## Pyoverdine synthetase F (pvdF), Pseudomonas aeruginosa

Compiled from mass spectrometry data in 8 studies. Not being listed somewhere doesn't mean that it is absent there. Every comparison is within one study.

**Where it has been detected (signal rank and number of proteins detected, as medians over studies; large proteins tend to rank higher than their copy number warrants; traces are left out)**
- cultured cells	rank 670 of 2600 (7 studies, 290 to 2700)
- intracellular in epithelial cells (Pseudomonas aeruginosa with Homo sapiens)	rank 1100 of 4200 (1 study)

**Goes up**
- Pseudomonas aeruginosa UCBPP-PA14 cells in MOPS minimal medium; nutrient-replete growth vs 48 h nitrogen starvation: 24× (n=4)

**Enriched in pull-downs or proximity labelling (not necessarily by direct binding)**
- probe-labelled, biotin-enriched proteins from Pseudomonas aeruginosa PAO1 cells; heme probe IW02 vs DMSO: 4.7× (n=4)
- probe-labelled, biotin-enriched proteins from Pseudomonas aeruginosa PAO1 cells; heme probe IW28 vs DMSO: 2.3× (n=4)